# Protein content of control lacZ dsRNA-treated Drosophila S2R+ cells [1-202 of 4254]

These are Drosophila S2R+ cells, an embryo-derived line often used for RNA interference, given repeated doses of dsRNA against bacterial lacZ as a mock knockdown. The proteasome inhibitor MG132 was added for six hours before harvest, which can raise proteins that are normally degraded quickly.

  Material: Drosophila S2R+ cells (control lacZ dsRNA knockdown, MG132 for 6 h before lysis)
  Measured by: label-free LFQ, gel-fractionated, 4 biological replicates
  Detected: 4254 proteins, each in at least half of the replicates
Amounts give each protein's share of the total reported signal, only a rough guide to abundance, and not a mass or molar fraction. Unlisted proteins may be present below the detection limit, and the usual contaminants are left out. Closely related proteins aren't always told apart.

| gene | protein name | share (ppm) |
| --- | --- | --- |
| eEF1alpha1 | Elongation factor 1-alpha 1 | 14000 |
| eEF2 | Eukaryotic translation elongation factor 2 | 12000 |
| Hsp83 | Heat shock protein 83 | 12000 |
| Act42A | Actin-42A | 10000 |
| betaTub56D | Tubulin beta-1 chain | 10000 |
| Chc | Clathrin heavy chain | 8700 |
| alphaTub84D/alphaTub84B/alphaTub85E | Tubulin alpha-3 chain | 8400 |
| Hsc70-4 | Heat shock 70 kDa protein cognate 4 | 8400 |
| TER94 | Transitional endoplasmic reticulum ATPase TER94 | 8000 |
| Hsc70-3 | Endoplasmic reticulum chaperone BiP | 8000 |
| Uba1 | E1 ubiquitin-activating enzyme | 7600 |
| EG:25E8.1 | CG2918, isoform A | 7400 |
| FASN1 | Fatty acid synthase 1, isoform A | 6400 |
| Karybeta3 | FI07923p | 6000 |
| eEF1gamma | Elongation factor 1-gamma | 6000 |
| Tudor-SN | Staphylococcal nuclease domain-containing protein 1 | 5900 |
| msk | D-Importin 7/RanBP7 | 5700 |
| Pdi | Protein disulfide-isomerase | 5700 |
| cher | Cheerio, isoform I | 5600 |
| ATPCL | ATP-citrate synthase | 5500 |
| Dhc64C | Dynein heavy chain, cytoplasmic | 5300 |
| AlaRS | Alanine--tRNA ligase, cytoplasmic | 4900 |
| capt | Adenylyl cyclase-associated protein | 4700 |
| RpL4 | Large ribosomal subunit protein uL4 | 4700 |
| ERp60 | Protein disulfide-isomerase | 4700 |
| Vinc | Vinculin | 4600 |
| Pyk | Pyruvate kinase | 4600 |
| PCB | Pyruvate carboxylase | 4600 |
| Gp93 | Glycoprotein 93 | 4500 |
| alphaCOP | Coatomer subunit alpha | 4300 |
| Dp1 | Dodeca-satellite-binding protein 1, isoform A | 4200 |
| Ald1 | Fructose-bisphosphate aldolase | 4100 |
| Rpn2 | 26S proteasome non-ATPase regulatory subunit 1 | 3700 |
| Hsp60A | Heat shock protein 60A | 3700 |
| alpha-Spec | Spectrin alpha chain | 3700 |
| GluProRS | Bifunctional glutamate/proline--tRNA ligase | 3400 |
| Aats-ile | Isoleucyl-tRNA synthetase, isoform A | 3200 |
| zip | Zipper, isoform C | 3200 |
| Tep4 | Thioester-containing protein 4, isoform B | 3200 |
| Khc | Kinesin heavy chain | 3200 |
| TppII | Tripeptidyl-peptidase 2 | 3200 |
| 14-3-3zeta | 14-3-3 protein zeta | 3200 |
| Fim | Fimbrin | 3100 |
| SERCA | Calcium-transporting ATPase sarcoplasmic/endoplasmic reticulum type | 3100 |
| RpLP0 | Large ribosomal subunit protein uL10 | 3000 |
| tsr | Cofilin/actin-depolymerizing factor homolog | 3000 |
| Prx2 | Peroxiredoxin 2 | 3000 |
| 14-3-3epsilon | 14-3-3 protein epsilon | 2900 |
| sesB | ADP,ATP carrier protein | 2900 |
| eIF3a | Eukaryotic translation initiation factor 3 subunit A | 2800 |
| Nup358 | E3 SUMO-protein ligase RanBP2 | 2800 |
| Eb1 | Eb1, isoform A | 2800 |
| CCT6 | Chaperonin containing TCP1 subunit 6 | 2700 |
| kst | Karst, isoform G | 2700 |
| Psa | Puromycin sensitive aminopeptidase, isoform A | 2700 |
| Map205 | 205 kDa microtubule-associated protein | 2700 |
| RpS7 | Small ribosomal subunit protein eS7 | 2600 |
| emb | Exportin-1 | 2600 |
| Eno | Enolase | 2500 |
| Calr | Calreticulin | 2500 |
| CCT2 | T-complex protein 1 subunit beta | 2500 |
| ACC | Acetyl-CoA carboxylase, isoform A | 2500 |
| MetRS | Methionyl-tRNA synthetase | 2500 |
| lost | LD30155p | 2500 |
| Gapdh1 | Glyceraldehyde-3-phosphate dehydrogenase 1 | 2500 |
| Hsc70-5 | Heat shock 70 kDa protein cognate 5 | 2500 |
| Vha68-2 | V-type proton ATPase catalytic subunit A isoform 2 | 2500 |
| RpS27A/RpL40/Ubi-p63E | Ubiquitin-ribosomal protein eS31 fusion protein | 2400 |
| Sec24CD | LP05220p | 2400 |
| Df31 | Anon1A4 | 2400 |
| AnxB10 | Annexin B10 | 2300 |
| GCS2alpha | Glucosidase II subunit alpha | 2300 |
| AGO2 | Protein argonaute-2 | 2300 |
| eIF4A | Eukaryotic initiation factor 4A | 2300 |
| ATPsynbeta | ATP synthase subunit beta, mitochondrial | 2300 |
| msps | Protein mini spindles | 2300 |
| RpS3A | Small ribosomal subunit protein eS1 | 2300 |
| eEF1beta | Probable elongation factor 1-beta | 2300 |
| Pgk | Phosphoglycerate kinase | 2200 |
| CCT3 | T-complex protein 1 subunit gamma | 2200 |
| CCT5 | T-complex protein 1 subunit epsilon | 2200 |
| fax | Failed axon connections | 2200 |
| Mgtor | Nucleoprotein TPR | 2200 |
| sta | Small ribosomal subunit protein uS2 | 2200 |
| Inos | Inositol-3-phosphate synthase | 2200 |
| CCT8 | T-complex protein 1 subunit theta | 2200 |
| bsf | Bicoid stability factor | 2100 |
| Tbcd | Tubulin-specific chaperone D | 2100 |
| Nsun2 | tRNA (cytosine(34)-C(5))-methyltransferase | 2000 |
| Hsc70Cb | Hsc70Cb, isoform A | 2000 |
| pAbp | Polyadenylate-binding protein | 2000 |
| CG8036 | CG8036, isoform B | 2000 |
| Uggt | UDP-glucose:glycoprotein glucosyltransferase | 1900 |
| Aats-val | Valyl-tRNA synthetase, isoform A | 1900 |
| eIF4G | Eukaryotic translation initiation factor 4G, isoform A | 1900 |
| rhea | Rhea, isoform B | 1900 |
| Mtpalpha | Mitochondrial trifunctional protein alpha subunit, isoform B | 1900 |
| eIF3c | Eukaryotic translation initiation factor 3 subunit C | 1900 |
| Moe | Moesin/ezrin/radixin homolog 1 | 1800 |
| AnxB9 | Annexin B9 | 1800 |
| poe | Protein purity of essence | 1800 |
| Cndp2 | Carnosine dipeptidase 2, isoform A | 1800 |
| RpL5 | Large ribosomal subunit protein uL18 | 1800 |
| Atpalpha | Sodium/potassium-transporting ATPase subunit alpha | 1800 |
| RpS3 | Small ribosomal subunit protein uS3 | 1800 |
| shot | Short stop, isoform H | 1800 |
| blw | ATP synthase subunit alpha, mitochondrial | 1800 |
| CCT7 | T-complex protein 1 subunit eta | 1800 |
| Tctp | Translationally-controlled tumor protein homolog | 1800 |
| MRP | ABC-type glutathione-S-conjugate transporter | 1700 |
| Fkbp12 | Peptidyl-prolyl cis-trans isomerase Fkbp12 | 1700 |
| Ran | GTP-binding nuclear protein Ran | 1700 |
| betaTub60D | Tubulin beta-3 chain | 1700 |
| blanks | Blanks | 1700 |
| Cse1 | Exportin-2 | 1700 |
| HIP-R/HIP | Hsc70-interacting protein 2 | 1700 |
| Cyp1 | Peptidyl-prolyl cis-trans isomerase | 1700 |
| CCT1 | T-complex protein 1 subunit alpha | 1600 |
| CG3011 | Serine hydroxymethyltransferase | 1600 |
| Dmel\CG1371 | Nodal modulator 3 | 1600 |
| RpS4 | Small ribosomal subunit protein eS4 | 1600 |
| Vps13 | Intermembrane lipid transfer protein Vps13 | 1600 |
| Rpn1 | 26S proteasome regulatory complex subunit p97 | 1600 |
| Cand1 | Cullin-associated NEDD8-dissociated protein 1 | 1600 |
| Acaa | HL08109p | 1600 |
| AP-1-2beta | AP complex subunit beta | 1600 |
| Prp8 | Pre-mRNA processing factor 8 | 1600 |
| Hmu | Adipocyte plasma membrane-associated protein Hemomucin | 1600 |
| RpL13 | Large ribosomal subunit protein eL13 | 1600 |
| eEF1delta | Probable elongation factor 1-delta | 1600 |
| Vha55 | V-type proton ATPase subunit B | 1600 |
| lva | Protein lava lamp | 1500 |
| La | La protein homolog | 1500 |
| Trxr1 | Thioredoxin reductase 1, mitochondrial | 1500 |
| RpS19a | Small ribosomal subunit protein eS19A | 1500 |
| Ldh | L-lactate dehydrogenase | 1500 |
| wal | Walrus, isoform A | 1500 |
| beta'COP | Coatomer subunit beta' | 1400 |
| CG5525 | T-complex protein 1 subunit delta | 1400 |
| Gdi | GDP dissociation inhibitor, isoform A | 1400 |
| Nat1 | NAT1 ortholog, isoform A | 1400 |
| cib | Ciboulot, isoform A | 1400 |
| CG10638 | Uncharacterized protein, isoform A | 1400 |
| Pgam1 | Phosphoglycerate mutase | 1300 |
| RpL23A | FI01658p | 1300 |
| r | Multifunctional protein r | 1300 |
| PHGPx | Glutathione peroxidase | 1300 |
| Ipo9 | Importin-9 | 1300 |
| Mi-2 | Chromodomain-helicase-DNA-binding protein Mi-2 homolog | 1300 |
| CG5477 | GH01011p | 1300 |
| mod | DNA-binding protein modulo | 1300 |
| Nup205 | Nuclear pore complex protein Nup205 | 1300 |
| Past1 | EH domain containing protein | 1300 |
| Pgd | 6-phosphogluconate dehydrogenase, decarboxylating | 1200 |
| bic | Transcription factor BTF3 | 1200 |
| Act57B/Act88F/Act87E | Actin-57B | 1200 |
| RpL6 | Ribosomal protein L6, isoform A | 1200 |
| RpL3 | Large ribosomal subunit protein uL3 | 1200 |
| Dmel\CG5355 | Prolyl endopeptidase | 1200 |
| Hop | Hsp70/Hsp90 organizing protein homolog | 1200 |
| Ar1 | Aldo-keto reductase 1B | 1200 |
| CG7920 | CG7920, isoform A | 1200 |
| RpS8 | Small ribosomal subunit protein eS8 | 1200 |
| RpS2 | Small ribosomal subunit protein uS5 | 1200 |
| RpL22 | Large ribosomal subunit protein eL22 | 1200 |
| RpL18A | Large ribosomal subunit protein eL20 | 1200 |
| GlyRS | Glycine--tRNA ligase | 1200 |
| SerRS | serine--tRNA ligase | 1200 |
| RpS18 | Small ribosomal subunit protein uS13 | 1100 |
| gammaCOP | Coatomer subunit gamma | 1100 |
| Nc73EF | Neural conserved at 73EF, isoform A | 1100 |
| CG9674 | CG9674, isoform A | 1100 |
| Rm62 | ATP-dependent RNA helicase p62 | 1100 |
| CG7834 | CG7834, isoform A | 1100 |
| clu | Protein clueless | 1100 |
| Hel25E | ATP-dependent RNA helicase WM6 | 1100 |
| Chd64 | Transgelin | 1100 |
| faf | Probable ubiquitin carboxyl-terminal hydrolase FAF | 1100 |
| pic | DNA damage-binding protein 1 | 1100 |
| dre4 | FACT complex subunit spt16 | 1100 |
| CG7461 | CG7461, isoform B | 1100 |
| Clic | Chloride intracellular channel Clic | 1100 |
| Dmel\CG3226 | Calcyclin-binding protein | 1100 |
| OstDelta | Dolichyl-diphosphooligosaccharide--protein glycosyltransferase subunit 2 | 1100 |
| Mdh2 | Malate dehydrogenase, mitochondrial | 1100 |
| eIF2alpha | Eukaryotic translation initiation factor 2 subunit 1 | 1100 |
| CG8858 | Proteasome-associated protein ECM29 homolog | 1100 |
| Aats-asp | Aspartyl-tRNA synthetase, isoform A | 1100 |
| GstT1 | Glutathione S transferase T1 | 1100 |
| DppIII | Dipeptidyl peptidase 3 | 1100 |
| Rpt4 | Regulatory particle triple-A ATPase 4 | 1100 |
| Nlp | Nucleoplasmin-like protein | 1100 |
| RpL10Ab | Large ribosomal subunit protein uL1 | 1100 |
| cpa | F-actin-capping protein subunit alpha | 1100 |
| Rab2 | Ras-related protein Rab-2 | 1000 |
| Aldh | Aldehyde dehydrogenase | 1000 |
| Brr2 | U5 small nuclear ribonucleoprotein 200 kDa helicase | 1000 |
| larp | La-related protein 1 | 1000 |
| Prx2540-2 | Peroxiredoxin 2540-2 | 1000 |
| RpL7 | Large ribosomal subunit protein uL30 | 1000 |
| RpS10b | Small ribosomal subunit protein eS10B | 1000 |
| Sec31 | Sec31 ortholog, isoform B | 1000 |

Abundant housekeeping proteins lead the list: elongation factors, Hsp83, actin, tubulin and clathrin heavy chain. Non-muscle myosin heavy chain (zip), SERCA and the nucleoporin RanBP2 (Nup358) also rank high.